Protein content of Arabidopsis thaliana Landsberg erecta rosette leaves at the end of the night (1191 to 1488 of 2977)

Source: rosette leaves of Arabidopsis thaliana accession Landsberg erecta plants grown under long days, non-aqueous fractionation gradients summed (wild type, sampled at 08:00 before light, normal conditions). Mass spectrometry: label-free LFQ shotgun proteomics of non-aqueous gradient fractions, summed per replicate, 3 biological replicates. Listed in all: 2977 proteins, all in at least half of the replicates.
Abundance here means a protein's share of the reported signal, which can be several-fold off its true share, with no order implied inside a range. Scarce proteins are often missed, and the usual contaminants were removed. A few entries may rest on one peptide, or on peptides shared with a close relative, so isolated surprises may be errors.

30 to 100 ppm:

| symbol | description |
| --- | --- |
| ADK2 | Adenosine kinase 2 |
| AED1 | Aspartyl protease AED1 |
| At1g11930 | Predicted pyridoxal phosphate-dependent enzyme, YBL036C type |
| At1g32220 | Uncharacterized protein At1g32220, chloroplastic |
| At1g66070 | Translation initiation factor eIF3 subunit |
| At3g48140 | B12D protein |
| At3g57050 | Cystathionine beta-lyase, chloroplastic |
| At4g17830 | Acetylornithine deacetylase |
| At4g22490 | Bifunctional inhibitor/lipid-transfer protein/seed storage 2S albumin superfamily protein |
| DCD | Bifunctional D-cysteine desulfhydrase/1-aminocyclopropane-1-carboxylate deaminase, mitochondrial |
| FAH | Fumarylacetoacetase |
| HSP70-2 | Heat shock 70 kDa protein 2 |
| HSP90-6 | Heat shock protein 90-6, mitochondrial |
| NUDT26 | Nudix hydrolase 26, chloroplastic |
| PPD2 | PsbP domain-containing protein 2, chloroplastic |
| PYRD | Riboflavin biosynthesis protein PYRD, chloroplastic |
| RPS31 | Small ribosomal subunit protein bTHXc |
| UBA1 | Ubiquitin-activating enzyme E1 1 |

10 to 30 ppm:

| symbol | description |
| --- | --- |
| ABCF1 | ABC transporter F family member 1 |
| ABCG36 | ABC transporter G family member 36 |
| ABCI6 | ABC transporter I family member 6, chloroplastic |
| accD | Acetyl-coenzyme A carboxylase carboxyl transferase subunit beta, chloroplastic |
| ACX1 | Peroxisomal acyl-coenzyme A oxidase 1 |
| AER | NADPH-dependent oxidoreductase 2-alkenal reductase |
| AGD9 | Probable ADP-ribosylation factor GTPase-activating protein AGD9 |
| AIM1 | Peroxisomal fatty acid beta-oxidation multifunctional protein AIM1 |
| AKHSDH1 | Bifunctional aspartokinase/homoserine dehydrogenase 1, chloroplastic |
| AKR4C10 | Aldo-keto reductase family 4 member C10 |
| ALS | Acetolactate synthase, chloroplastic |
| AOC1 | Allene oxide cyclase 1, chloroplastic |
| APT3 | Adenine phosphoribosyltransferase 3 |
| ARGAH1 | Arginase 1, mitochondrial |
| At1g01170 | Protein of unknown function (DUF1138) |
| At1g04420 | NAD(P)-linked oxidoreductase superfamily protein |
| AT1G06460.1 | alpha-crystallin domain 32.1 |
| At1g06650 | 1-aminocyclopropane-1-carboxylate oxidase homolog 3 |
| At1g07360 | Zinc finger CCCH domain-containing protein 4 |
| At1g12800 | Nucleic acid-binding, OB-fold-like protein |
| At1g13690 | (thale cress) hypothetical protein |
| At1g21350 | Thioredoxin superfamily protein |
| At1g21630 | Calcium-binding EF hand family protein |
| At1g23130 | Polyketide cyclase/dehydrase and lipid transport superfamily protein |
| At1g26160 | Metal-dependent phosphohydrolase |
| At1g29370 | Kinase-related protein of unknown function (DUF1296) |
| At1g29670 | GDSL esterase/lipase At1g29670 |
| At1g29700 | Metallo-hydrolase/oxidoreductase superfamily protein |
| At1g33040 | Nascent polypeptide-associated complex subunit alpha-like protein 5 |
| At1g33590 | Leucine-rich repeat (LRR) family protein |
| At1g33810 | unknown protein |
| At1g44820 | Peptidase M20/M25/M40 family protein |
| At1g51650 | ATP synthase subunit epsilon, mitochondrial |
| AT1G51805.1 | Leucine-rich repeat protein kinase family protein |
| At1g52670 | Single hybrid motif superfamily protein |
| At1g60710 | Probable aldo-keto reductase 4 |
| At1g63610 | unknown protein |
| At1g69510 | cAMP-regulated phosphoprotein 19-related protein |
| At1g72170 | Domain of unknown function (DUF543) |
| At1g78040 | Pollen Ole e 1 allergen and extensin family protein |
| At1g78150 | unknown protein |
| At1g79010 | NADH dehydrogenase [ubiquinone] iron-sulfur protein 8-A, mitochondrial |
| At1g80030 | Molecular chaperone Hsp40/DnaJ family protein |
| At2g02050 | NADH dehydrogenase [ubiquinone] 1 beta subcomplex subunit 7 |
| At2g03510 | SPFH/Band 7/PHB domain-containing membrane-associated protein family |
| At2g18110 | Elongation factor 1-delta 2 |
| At2g21270 | ubiquitin fusion degradation 1 |
| At2g21385 | unknown protein |
| At2g26210 | Ankyrin repeat family protein |
| At2g27730 | Uncharacterized protein At2g27730, mitochondrial |
| AT2G32090.1 | Lactoylglutathione lyase / glyoxalase I family protein |
| At2g33220 | NADH dehydrogenase [ubiquinone] 1 alpha subcomplex subunit 13-B |
| At2g33255 | Haloacid dehalogenase-like hydrolase domain-containing protein At2g33255 |
| At2g33410 | RNA-binding (RRM/RBD/RNP motifs) family protein |
| At2g34040 | Apoptosis inhibitory protein 5 (API5) |
| At2g34560 | P-loop containing nucleoside triphosphate hydrolases superfamily protein |
| At2g35605 | SWIB/MDM2 domain superfamily protein |
| At2g36835 | unknown protein |
| AT2G37970.1 | SOUL heme-binding family protein |
| At2g47380 | Probable cytochrome c oxidase subunit 5C-1 |
| At3g03100 | Probable NADH dehydrogenase [ubiquinone] 1 alpha subcomplex subunit 12 |
| At3g06610 | DNA-binding enhancer protein-related |
| AT3G07720.1 | Galactose oxidase/kelch repeat superfamily protein |
| At3g08030 | Protein of unknown function, DUF642 |
| At3g26450 | Polyketide cyclase/dehydrase and lipid transport superfamily protein |
| AT3G27160.1 | Ribosomal protein S21 family protein |
| At3g43540 | Protein of unknown function (DUF1350) |
| At3g51730 | saposin B domain-containing protein |
| AT3G53750.1 | actin 3 |
| At3g56290 | unknown protein |
| At3g58180 | Deoxyhypusine hydroxylase |
| At3g62290 | ADP-ribosylation factor A1E |
| At3g62360 | Carbohydrate-binding-like fold |
| At3g62790 | NADH dehydrogenase [ubiquinone] iron-sulfur protein 5-B |
| At4g03150 | unknown protein |
| At4g05400 | copper ion binding |
| At4g12770 | Auxilin-related protein 2 |
| At4g13360 | 3-hydroxyisobutyryl-CoA hydrolase-like protein 3, mitochondrial |
| At4g17560 | Large ribosomal subunit protein bL19cz |
| AT4G17720.1 | RNA-binding (RRM/RBD/RNP motifs) family protein |
| At4g19880 | Glutathione S-transferase family protein |
| At4g22485 | Bifunctional inhibitor/lipid-transfer protein/seed storage 2S albumin superfamily protein |
| At4g22505 | Bifunctional inhibitor/lipid-transfer protein/seed storage 2S albumin superfamily protein |
| At4g26860 | Predicted pyridoxal phosphate-dependent enzyme, YBL036C type |
| At4g27585 | SPFH/Band 7/PHB domain-containing membrane-associated protein family |
| At4g27700 | Rhodanese-like domain-containing protein 14, chloroplastic |
| At4g28400 | Probable protein phosphatase 2C 58 |
| At4g28480 | DNAJ heat shock family protein |
| AT4G29260.1 | HAD superfamily, subfamily IIIB acid phosphatase |
| At4g34450 | Coatomer subunit gamma |
| At4g39860 | unknown protein |
| At5g03660 | Family of unknown function (DUF662) |
| At5g07030 | Eukaryotic aspartyl protease family protein |
| AT5G08060.1 | unknown protein |
| At5g12950 | Putative glycosyl hydrolase of unknown function (DUF1680) |
| At5g14260 | Rubisco methyltransferase family protein |
| At5g14590 | Isocitrate dehydrogenase [NADP], chloroplastic/mitochondrial |
| At5g16450 | Putative 4-hydroxy-4-methyl-2-oxoglutarate aldolase 2 |
| At5g18400 | Anamorsin homolog |
| At5g19860 | Protein of unknown function, DUF538 |
| At5g20950 | Glycosyl hydrolase family protein |
| AT5G25757.1 | RNA polymerase I-associated factor PAF67 |
| At5g27390 | Mog1/PsbP/DUF1795-like photosystem II reaction center PsbP family protein |
| AT5G36210.1 | alpha/beta-Hydrolases superfamily protein |
| At5g40450 | unknown protein |
| AT5G40490.1 | RNA-binding (RRM/RBD/RNP motifs) family protein |
| AT5G41970.1 | Metal-dependent protein hydrolase |
| At5g44720 | Molybdenum cofactor sulfurase family protein |
| At5g53850 | Probable bifunctional methylthioribulose-1-phosphate dehydratase/enolase-phosphatase E1 |
| At5g61510 | GroES-like zinc-binding alcohol dehydrogenase family protein |
| AT5G62350.1 | Plant invertase/pectin methylesterase inhibitor superfamily protein |
| At5g66720 | Probable protein phosphatase 2C 80 |
| ATTI6 | Defensin-like protein 197 |
| BFRUCT3 | Acid beta-fructofuranosidase 3, vacuolar |
| BGAL1 | Beta-galactosidase 1 |
| BOLA4 | Protein BOLA4, chloroplastic/mitochondrial |
| BXL1 | Beta-D-xylosidase 1 |
| CBSX1 | CBS domain-containing protein CBSX1, chloroplastic |
| CCaP2 | Cytosolic calcium-binding protein 2 |
| CCR1 | Cinnamoyl-CoA reductase 1 |
| CCS | Copper chaperone for superoxide dismutase, chloroplastic/cytosolic |
| CCT1 | T-complex protein 1 subunit alpha |
| CDKA-1 | Cyclin-dependent kinase A-1 |
| CEQORH | Chloroplast envelope quinone oxidoreductase homolog |
| CHC1 | Clathrin heavy chain 1 |
| CHMP1B | ESCRT-related protein CHMP1B |
| CIP1 | COP1-interactive protein 1 |
| CLMP1 | Protein CLMP1 |
| CLPC2 | Chaperone protein ClpC2, chloroplastic |
| CML12 | Calmodulin-like protein 12 |
| CPFTSY | Cell division protein FtsY homolog, chloroplastic |
| CPN10-1 | 10 kDa chaperonin 1, chloroplastic |
| CRD1 | Magnesium-protoporphyrin IX monomethyl ester [oxidative] cyclase, chloroplastic |
| CRR41 | Protein CHLORORESPIRATORY REDUCTION 41, chloroplastic |
| CRRSP55 | Cysteine-rich repeat secretory protein 55 |
| CRT2 | Calreticulin-2 |
| CSY4 | Citrate synthase 4, mitochondrial |
| CYCLASE2 | Cyclase-like protein 2 |
| DCP5 | Protein decapping 5 |
| DHAR2 | Glutathione S-transferase DHAR2 |
| DJA6 | Chaperone protein dnaJ A6, chloroplastic |
| DRP1E | Phragmoplastin DRP1E |
| DRT100 | DNA damage-repair/toleration protein DRT100 |
| DVR | Divinyl chlorophyllide a 8-vinyl-reductase, chloroplastic |
| EIF6-2 | Eukaryotic translation initiation factor 6-2 |
| EMB3004 | Bifunctional 3-dehydroquinate dehydratase/shikimate dehydrogenase, chloroplastic |
| EPSIN1 | Clathrin interactor EPSIN 1 |
| ERD10 | Dehydrin ERD10 |
| EXA1 | Protein ESSENTIAL FOR POTEXVIRUS ACCUMULATION 1 |
| EXLA1 | Expansin-like A1 |
| FER1 | Ferritin-1, chloroplastic |
| FKBP17-1 | Peptidyl-prolyl cis-trans isomerase FKBP17-1, chloroplastic |
| FKBP65 | Peptidyl-prolyl cis-trans isomerase FKBP65 |
| FKFBP | 6-phosphofructo-2-kinase/fructose-2,6-bisphosphatase |
| FSD3 | Superoxide dismutase [Fe] 3, chloroplastic |
| GBSS1 | Granule-bound starch synthase 1, chloroplastic/amyloplastic |
| GEP | Probable glutamyl endopeptidase, chloroplastic |
| GGT1 | Glutathione hydrolase 1 |
| GGT3 | Glutathione hydrolase 3 |
| GLUTRBP | Glutamyl-tRNA reductase-binding protein, chloroplastic |
| GLX2-4 | Probable hydroxyacylglutathione hydrolase 2, chloroplastic |
| GLY3 | Persulfide dioxygenase ETHE1 homolog, mitochondrial |
| GRF7 | 14-3-3-like protein GF14 nu |
| GRXS15 | Monothiol glutaredoxin-S15, mitochondrial |
| HEME1 | Uroporphyrinogen decarboxylase 1, chloroplastic |
| HHL1 | Protein HHL1, chloroplastic |
| HISN3 | 1-(5-phosphoribosyl)-5-[(5-phosphoribosylamino)methylideneamino] imidazole-4-carboxamide isomerase HISN3, chloroplastic |
| IGPS | Indole-3-glycerol phosphate synthase, chloroplastic |
| IPMS1 | 2-isopropylmalate synthase 1, chloroplastic |
| ISA3 | Isoamylase 3, chloroplastic |
| ISPE | 4-diphosphocytidyl-2-C-methyl-D-erythritol kinase, chloroplastic |
| KAS2 | 3-oxoacyl-[acyl-carrier-protein] synthase II, chloroplastic |
| KIN14A | Kinesin-like protein KIN-14A |
| LESV | Protein LIKE EARLY STARVATION, chloroplastic |
| LHCA1 | Chlorophyll a-b binding protein 6, chloroplastic |
| LHCB2.1 | Chlorophyll a-b binding protein 2.1, chloroplastic |
| LIP2 | Octanoyltransferase LIP2, mitochondrial |
| LOG8 | Cytokinin riboside 5'-monophosphate phosphoribohydrolase LOG8 |
| LSM7 | Sm-like protein LSM7 |
| LTA3 | Dihydrolipoyllysine-residue acetyltransferase component 1 of pyruvate dehydrogenase complex, mitochondrial |
| MPPalpha2 | Probable mitochondrial-processing peptidase subunit alpha-2, chloroplastic/mitochondrial |
| MRSA2 | Peptide methionine sulfoxide reductase A2 |
| MSI4 | WD-40 repeat-containing protein MSI4 |
| MSRB1 | Peptide methionine sulfoxide reductase B1, chloroplastic |
| MTACP2 | Acyl carrier protein 2, mitochondrial |
| MTHFR2 | Methylenetetrahydrofolate reductase (NADH) 2 |
| NAGK | Acetylglutamate kinase, chloroplastic |
| ndhK | NAD(P)H-quinone oxidoreductase subunit K, chloroplastic |
| NIFU1 | NifU-like protein 1, chloroplastic |
| NRPB4 | DNA-directed RNA polymerase II subunit 4 |
| NUDT3 | Nudix hydrolase 3 |
| OPR1 | 12-oxophytodienoate reductase 1 |
| ORP3C | Oxysterol-binding protein-related protein 3C |
| OVA3 | Glutamate--tRNA ligase, chloroplastic/mitochondrial |
| OVA4 | Tryptophan--tRNA ligase, chloroplastic/mitochondrial |
| OVA6 | Proline--tRNA ligase, chloroplastic/mitochondrial |
| PAI1 | N-(5'-phosphoribosyl)anthranilate isomerase 1, chloroplastic |
| PAP26 | Bifunctional purple acid phosphatase 26 |
| PAPP5 | Serine/threonine-protein phosphatase 5 |
| PCNA | Proliferating cellular nuclear antigen 1 |
| PDF1A | Peptide deformylase 1A, chloroplastic/mitochondrial |
| PDIL1-3 | Protein disulfide isomerase-like 1-3 |
| PFP-ALPHA1 | Pyrophosphate--fructose 6-phosphate 1-phosphotransferase subunit alpha 1 |
| PGIC | Glucose-6-phosphate isomerase, cytosolic |
| PNSB2 | Photosynthetic NDH subunit of subcomplex B 2, chloroplastic |
| PPC1 | Phosphoenolpyruvate carboxylase 1 |
| PSAT2 | Phosphoserine aminotransferase 2, chloroplastic |
| PSB27-2 | Photosystem II D1 precursor processing protein PSB27-H2, chloroplastic |
| PSP | Phosphoserine phosphatase, chloroplastic |
| PTAC6 | PLASTID TRANSCRIPTIONALLY ACTIVE protein 6, chloroplastic |
| PUR5 | Phosphoribosylformylglycinamidine cyclo-ligase, chloroplastic |
| PYD2 | Dihydropyrimidinase |
| PYL1 | Abscisic acid receptor PYL1 |
| PYR4 | Dihydroorotase, mitochondrial |
| RABD2B | Ras-related protein RABD2b |
| RAD52-1 | DNA repair RAD52-like protein 1, mitochondrial |
| RANBP1C | Ran-binding protein 1 homolog c |
| RBP45C | Polyadenylate-binding protein RBP45C |
| RBP47A | Polyadenylate-binding protein RBP47A |
| RD29A | Low-temperature-induced 78 kDa protein |
| RDL2 | Probable cysteine protease RDL2 |
| RH11 | DEAD-box ATP-dependent RNA helicase 11 |
| RPI2 | Probable ribose-5-phosphate isomerase 2 |
| RPL13 | Large ribosomal subunit protein uL13c |
| RPL13AB | Large ribosomal subunit protein uL13y |
| RPL13D | Large ribosomal subunit protein eL13x |
| RPL24B | Large ribosomal subunit protein eL24y |
| RPL28C | Large ribosomal subunit protein eL28y |
| RPL32B | Large ribosomal subunit protein eL32y |
| RPL37C | Large ribosomal subunit protein eL37x |
| RPL7AA | Large ribosomal subunit protein eL8z |
| RPN1A | 26S proteasome non-ATPase regulatory subunit 2 homolog A |
| RPN3A | 26S proteasome non-ATPase regulatory subunit 3 homolog A |
| RPS10B | Small ribosomal subunit protein eS10y |
| RPS11A | Small ribosomal subunit protein uS17z |
| RPS13 | Small ribosomal subunit protein uS13c |
| RPS17B | Small ribosomal subunit protein eS17y |
| RPS20B | Small ribosomal subunit protein uS10y |
| RPS2B | Small ribosomal subunit protein uS5y/uS5u/uS5v |
| RPS30A | Small ribosomal subunit protein eS30z/eS30y/eS30x |
| RPS3A | Small ribosomal subunit protein uS3z |
| RPS7B | Small ribosomal subunit protein eS7y |
| RPT2A | 26S proteasome regulatory subunit 4 homolog A |
| RZ1C | Glycine-rich RNA-binding protein RZ1C |
| SAHH2 | Adenosylhomocysteinase 2 |
| SCPL8 | Serine carboxypeptidase-like 8 |
| SDF2 | Stromal cell-derived factor 2-like protein |
| SHM2 | Serine hydroxymethyltransferase 2, mitochondrial |
| SOT16 | Cytosolic sulfotransferase 16 |
| SOX | Sulfite oxidase |
| SYNC1 | Asparagine--tRNA ligase, cytoplasmic 1 |
| TATA | Sec-independent protein translocase protein TATA, chloroplastic |
| TIF3B1 | Eukaryotic translation initiation factor 3 subunit B |
| TIF3E1 | Eukaryotic translation initiation factor 3 subunit E |
| TIF3H1 | Eukaryotic translation initiation factor 3 subunit H |
| TIM13 | Mitochondrial import inner membrane translocase subunit TIM13 |
| TIM8 | Mitochondrial import inner membrane translocase subunit TIM8 |
| TOC75-3 | Protein TOC75-3, chloroplastic |
| TRM112A | Multifunctional methyltransferase subunit TRM112 homolog A |
| TUBB6 | Tubulin beta-6 chain |
| TWN2 | Valine--tRNA ligase, mitochondrial 1 |
| UBA2C | UBP1-associated protein 2C |
| UBC35 | Ubiquitin-conjugating enzyme E2 35 |
| UBP6 | Ubiquitin carboxyl-terminal hydrolase 6 |
| UEV1C | Ubiquitin-conjugating enzyme E2 variant 1C |
| UREG | Urease accessory protein G |
| UROS | Uroporphyrinogen-III synthase, chloroplastic |
| UVR8 | Ultraviolet-B receptor UVR8 |
| UXS3 | UDP-glucuronic acid decarboxylase 3 |
| VHA-B2 | V-type proton ATPase subunit B2 |
| VLN3 | Villin-3 |
| VPS2.1 | Vacuolar protein sorting-associated protein 2 homolog 1 |
| VTC4 | Inositol-phosphate phosphatase |
| WAK1 | Wall-associated receptor kinase 1 |
| WDL4 | Protein WVD2-like 4 |
| WIN2 | Probable protein phosphatase 2C 59 |
| XTH24 | Xyloglucan endotransglucosylase/hydrolase protein 24 |
| XYLA | Xylose isomerase |
| YBEY | Endoribonuclease YBEY, chloroplastic |
| ycf3 | Photosystem I assembly protein Ycf3 |